== Cer 18:0;O2/24:0 ==

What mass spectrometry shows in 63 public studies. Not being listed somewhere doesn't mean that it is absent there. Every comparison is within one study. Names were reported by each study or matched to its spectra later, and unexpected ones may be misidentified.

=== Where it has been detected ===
blood plasma (Homo sapiens)	9 studies
liver (Mus musculus)	8 studies
blood plasma (Mus musculus)	6 studies
A549 cells (Homo sapiens)	2 studies
MIA PaCa-2 cells (Homo sapiens)	2 studies
blood serum (Mus musculus)	2 studies
bone marrow-derived macrophages (Mus musculus)	2 studies
medulla (Mus musculus)	2 studies
midbrain (Mus musculus)	2 studies
pons (Mus musculus)	2 studies
thalamus (Mus musculus)	2 studies
liver tumor (Mus musculus)	2 studies
lung (Mus musculus)	2 studies
blood plasma (Rattus norvegicus)	2 studies
17CM98 cells (Canis lupus familiaris)	1 study
Abram cells (Canis lupus familiaris)	1 study
Angus cells (Canis lupus familiaris)	1 study
Bliley cells (Canis lupus familiaris)	1 study
CML6M cells (Canis lupus familiaris)	1 study
CMT12 cells (Canis lupus familiaris)	1 study
CMT27 cells (Canis lupus familiaris)	1 study
CTAC cells (Canis lupus familiaris)	1 study
D17 cells (Canis lupus familiaris)	1 study
Gracie cells (Canis lupus familiaris)	1 study
OS24 cells (Canis lupus familiaris)	1 study
SB cells (Canis lupus familiaris)	1 study
Tyler1 cells (Canis lupus familiaris)	1 study
skeletal muscle (Danio rerio)	1 study
Huh7 cells (Homo sapiens)	1 study
liver (Homo sapiens)	1 study
urine (Homo sapiens)	1 study
subcutaneous adipose tissue (Homo sapiens)	1 study
visceral adipose tissue (Homo sapiens)	1 study
esophagus (Homo sapiens)	1 study
Jurkat cells (Homo sapiens)	1 study
activated T cell blasts (Homo sapiens)	1 study
bone (Homo sapiens)	1 study
brain organoids (Homo sapiens)	1 study
umbilical cord blood plasma (Homo sapiens)	1 study
HCT116 spheroids (Homo sapiens)	1 study
HT-29 spheroids (Homo sapiens)	1 study
aortic valve (Homo sapiens)	1 study
U2OS cells (Homo sapiens)	1 study
MCF-7 cells (Homo sapiens)	1 study
T-47D cells (Homo sapiens)	1 study
feces (Homo sapiens)	1 study
T3M4 cells (Homo sapiens)	1 study
blood (Homo sapiens)	1 study
HT-1080 cells (Homo sapiens)	1 study
adrenal gland (Mus musculus)	1 study
brown adipose tissue (Mus musculus)	1 study
feces (Mus musculus)	1 study
small intestine (Mus musculus)	1 study
heart (Mus musculus)	1 study
RAW264.7 cells (Mus musculus)	1 study
cerebral cortex (Mus musculus)	1 study
cerebellum (Mus musculus)	1 study
hippocampus (Mus musculus)	1 study
hypothalamus (Mus musculus)	1 study
olfactory bulb (Mus musculus)	1 study
basal ganglia (Mus musculus)	1 study
blood serum (Mus musculus with Toxoplasma gondii)	1 study
lung (Mus musculus with Mycobacterium tuberculosis)	1 study
inguinal adipose tissue (Mus musculus)	1 study
perigonadal adipose tissue (Mus musculus)	1 study
choroid/RPE (Mus musculus)	1 study
paw skin (Mus musculus)	1 study
retina (Mus musculus)	1 study
heart ventricle (Mus musculus)	1 study
CD8+ T cells (Mus musculus)	1 study
pancreatic tumor cancer cells (Mus musculus)	1 study
blood serum (Rattus norvegicus)	1 study
heart (Rattus norvegicus)	1 study
kidney (Rattus norvegicus)	1 study
lung (Rattus norvegicus)	1 study
liver (Rattus norvegicus)	1 study

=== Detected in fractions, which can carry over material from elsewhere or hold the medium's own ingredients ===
RAW264.7 cells, dense microsomes (Mus musculus)	1 study
RAW264.7 cells, mitochondria (Mus musculus)	1 study
RAW264.7 cells, nucleus (Mus musculus)	1 study
RAW264.7 cells, plasma membrane (Mus musculus)	1 study
heart, mitochondria (Mus musculus)	1 study
kidney cortex, mitochondria (Rattus norvegicus)	1 study

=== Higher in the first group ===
2 µM fumonisin B1 vs vehicle (0.1% DMSO), in human A549 lung cancer cells grown in 20% FBS with 13C-serine: 1.6-fold (n=3)
bacterial sphingomyelinase (3 h) vs untreated, in human T cell blasts activated in vitro from peripheral blood mononuclear cells with IL-2 and PHA: 1.7-fold (n=5)
calcific vs mildly diseased section, in tricuspid aortic valve tissue from female patients with fibro-calcific aortic valve disease: 2.9-fold (n=6)
calcific vs mildly diseased section, in tricuspid aortic valve tissue from male patients with fibro-calcific aortic valve disease: 1.8-fold (n=8)
calcific vs mildly diseased section, in bicuspid aortic valve tissue from male patients with fibro-calcific aortic valve disease: 2-fold (n=4)
lauric acid-rich diet vs normal chow, both with vehicle, in plasma of female mice with experimental autoimmune encephalomyelitis: 2.1-fold (n=9)
after meal vs before meal, high-fat diet, in blood plasma of rats fed a high-fat diet: 1.7-fold (n=10)
streptozotocin-induced diabetes (16 weeks) vs non-diabetic vehicle, in blood plasma of adult male FVB/NJ mice: 1.7-fold (n=6)
TLR2 ligand (48 h) vs untreated, in bone marrow-derived macrophages from male C57BL/6J mice: 1.5-fold (n=4)
TLR3 ligand (48 h) vs untreated, in bone marrow-derived macrophages from male C57BL/6J mice: 2.3-fold (n=4)
TLR4 ligand (48 h) vs untreated, in bone marrow-derived macrophages from male C57BL/6J mice: 3-fold (n=4)
TLR7 ligand (48 h) vs untreated, in bone marrow-derived macrophages from male C57BL/6J mice: 2.2-fold (n=4); this study has 5 more such comparisons
TLR2 ligand (24 h) vs untreated, in bone marrow-derived macrophages differentiated in culture from C57BL/6J mice: 1.7-fold (n=4)
TLR3 ligand (24 h) vs untreated, in bone marrow-derived macrophages differentiated in culture from C57BL/6J mice: 2-fold (n=4)
TLR4 ligand (24 h) vs untreated, in bone marrow-derived macrophages differentiated in culture from C57BL/6J mice: 2-fold (n=4)
TLR7 ligand (24 h) vs untreated, in bone marrow-derived macrophages differentiated in culture from C57BL/6J mice: 2-fold (n=4); this study has 6 more such comparisons
TLR2 ligand (48 h) vs untreated, wild type, in bone marrow-derived macrophages from C57BL/6J mice: 2.2-fold (n=4)
TLR3 ligand (48 h) vs untreated, wild type, in bone marrow-derived macrophages from C57BL/6J mice: 2.4-fold (n=3)
TLR4 ligand (48 h) vs untreated, wild type, in bone marrow-derived macrophages from C57BL/6J mice: 3.3-fold (n=4)
TLR2 ligand (48 h) vs untreated, TRIF knockout, in bone marrow-derived macrophages from C57BL/6J mice: 2-fold (n=4); this study has 2 more such comparisons
TLR2 ligand (48 h) vs untreated, in bone marrow-derived macrophages from C57BL/6J mice: 1.7-fold (n=4)
TLR3 ligand (48 h) vs untreated, in bone marrow-derived macrophages from C57BL/6J mice: 2.6-fold (n=4)
TLR4 ligand (48 h) vs untreated, in bone marrow-derived macrophages from C57BL/6J mice: 2.8-fold (n=4)
TLR7 ligand (48 h) vs untreated, in bone marrow-derived macrophages from C57BL/6J mice: 2.8-fold (n=4); this study has 2 more such comparisons
interferon-beta vs untreated, in bone marrow-derived macrophages from C57BL/6J mice, wild-type: 1.7-fold (n=4)
interferon-gamma vs untreated, in bone marrow-derived macrophages from C57BL/6J mice, wild-type: 1.6-fold (n=4)
TLR3 ligand vs untreated, in bone marrow-derived macrophages from C57BL/6J mice, wild-type: 2.7-fold (n=4)
TLR4 ligand vs untreated, in bone marrow-derived macrophages from C57BL/6J mice, wild-type: 3.5-fold (n=4); this study has 2 more such comparisons
LPS plus IFNγ vs untreated, in bone marrow-derived macrophages from mice: 3.1-fold (n=4)
PTEN and TP53 knockout vs wild type, both 4 months old, in human iPSC-derived brain organoids: 1.8-fold (n=5)
outer layer of 3D spheroid vs 2D monolayer, in human HCT 116 colon carcinoma cells: 3.2-fold (n=4)
infarct region 3 h after ischemia/reperfusion vs sham control, in left ventricle heart tissue of mice: 2-fold (n=6)
infarct region 24 h after ischemia/reperfusion vs sham control, in left ventricle heart tissue of mice: 3.9-fold (n=6)
infarct region 3 days after ischemia/reperfusion vs sham control, in left ventricle heart tissue of mice: 1.9-fold (n=6)
border region 24 h after ischemia/reperfusion vs sham control, in left ventricle heart tissue of mice: 3.5-fold (n=6)
border region 3 days after ischemia/reperfusion vs sham control, in left ventricle heart tissue of mice: 1.9-fold (n=6)
alkylglycerol diet vs standard chow, in dilated cardiomyopathy, in ventricles of 26-week-old female mice: 1.5-fold (n=7)
alkylglycerol diet vs standard chow, in non-transgenic mice, in ventricles of 26-week-old male mice: 1.7-fold (n=7)
giredestrant (1 nM, 7 days) vs DMSO, in human MCF-7 breast cancer cells: 1.7-fold (n=4)
palbociclib (200 nM, 7 days) vs DMSO, in human MCF-7 breast cancer cells: 1.9-fold (n=4)
giredestrant plus palbociclib (7 days) vs DMSO, in human MCF-7 breast cancer cells: 2.8-fold (n=4)
high cholesterol/high fat diet vs normal diet, both wild type, in thioglycollate-elicited peritoneal macrophages of male mice: 1.8-fold (n=9)
high cholesterol/high fat diet vs normal diet, both Ldlr knockout, in thioglycollate-elicited peritoneal macrophages of male mice: 1.6-fold (n=9)

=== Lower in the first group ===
Long COVID vs recovered from acute mild COVID-19, in human blood plasma: 1.5-fold (n=40)
high-fat diet vs low-fat control diet, before meal, in blood plasma of rats fed a high-fat diet vs blood plasma of rats fed a low-fat control diet: 1.6-fold (n=10)
myriocin vs no myriocin, both on cis-unsaturated high-fat diet, in plasma of Ldlr-/- mice fed a 60% high-fat diet for 16 weeks: 8.5-fold (n=5)
myriocin vs no myriocin, both on trans-unsaturated high-fat diet, in plasma of Ldlr-/- mice fed a 60% high-fat diet for 16 weeks: 6-fold (n=5)
myriocin vs no myriocin, both on cis unsaturated fat high-fat diet, in blood plasma of Ldlr-/- mice fed a high-fat diet: 5.7-fold (n=9)
myriocin vs no myriocin, both on trans unsaturated fat high-fat diet, in blood plasma of Ldlr-/- mice fed a high-fat diet: 5.5-fold (n=10)
Toxoplasma gondii infection (7 weeks) vs uninfected, in serum of adult male C57BL/6 mice 7 weeks after infection or mock infection: 1.7-fold (n=9)
phosphoethanolamine (1 day) vs control medium, in activated OT-I CD8+ T cells from mice expanded in culture: 1.9-fold (n=5)
esophageal adenocarcinoma vs healthy normal esophagus, in esophageal biopsy tissue from patients: 6.5-fold (n=10)
myriocin vs no myriocin, both on cis unsaturated high-fat diet, in liver of Ldlr-/- mice fed a high-fat diet: 2-fold (n=9)
myriocin vs no myriocin, both on trans unsaturated high-fat diet, in liver of Ldlr-/- mice fed a high-fat diet: 1.6-fold (n=9)